Title: Smcp (Sperm mitochondrial-associated cysteine-rich protein) in Rattus norvegicus

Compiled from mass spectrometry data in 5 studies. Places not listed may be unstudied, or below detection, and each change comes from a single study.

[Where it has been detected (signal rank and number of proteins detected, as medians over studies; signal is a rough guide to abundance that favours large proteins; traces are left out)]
  testis [#760 of 3000 (4 studies, 280 to 1600)]
  spermatids [#1300 of 4200 (1 study)]
  spermatocytes [#1300 of 4300 (1 study)]

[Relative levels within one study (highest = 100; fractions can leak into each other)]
  testis 100

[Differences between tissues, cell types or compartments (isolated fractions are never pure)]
  testis vs liver, both fresh frozen, in Rattus norvegicus: quantified only in testis frozen (n=4)
  testis vs kidney, in Rattus norvegicus: quantified only in testis (n=4)